# Unc13c (Protein unc-13 homolog C) in Mus musculus

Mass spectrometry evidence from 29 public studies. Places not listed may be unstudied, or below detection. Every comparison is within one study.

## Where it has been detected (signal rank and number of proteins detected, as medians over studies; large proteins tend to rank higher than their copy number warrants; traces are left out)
cortical GFP-negative cells	rank 840 of 4700 (1 study)
cerebellum	rank 2500 of 6600 (5 studies, 1100 to 3700)
striatum	rank 3000 of 7800 (3 studies, 1600 to 4400)
thalamus	rank 3300 of 8800 (1 study)
brain	rank 3200 of 7100 (10 studies, middle half 2500 to 4100)
retina	rank 3200 of 6700 (2 studies, 2700 to 3600)
hippocampus	rank 4700 of 8400 (1 study)
liver	rank 5300 of 11000 (1 study)
hypothalamus	rank 4500 of 6600 (2 studies, 4100 to 5000)
kidney	rank 5800 of 11000 (1 study)
cerebral cortex	rank 5600 of 8600 (1 study)

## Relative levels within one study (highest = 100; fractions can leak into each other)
brain 100, liver 35, kidney 28
dorsal spinal cord 100
cerebellum 100, tectum 44, striatum 28, olfactory bulb 27, down to hippocampus 9

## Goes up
brain of C57BL/6J mice; 4 weeks vs 1 week of age: 2.3x (n=9)

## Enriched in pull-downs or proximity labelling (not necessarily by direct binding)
streptavidin pull-downs of APEX2-biotinylated proteins from the substantia nigra pars compacta of adult mice with Anxa1-Cre-targeted dopamine neurons; Anxa1-Cre APEX2 pull-down vs Cre-negative control, Lrrk2 G2019S vehicle: quantified only in G2019S vehicle (n=3)

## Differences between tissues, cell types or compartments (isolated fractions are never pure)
Mus musculus synaptic membranes; cerebellum vs hippocampus, males: 6.9x higher (n=4)
Mus musculus; cerebellum vs frontal cortex: 5.1x higher (n=8)
Mus musculus; dorsal spinal cord vs dorsal root ganglia: quantified only in Spinal cord (n=6)
Mus musculus; kidney vs brain: 3.6x lower (n=2)
Mus musculus; liver vs brain: 2.9x lower (n=2)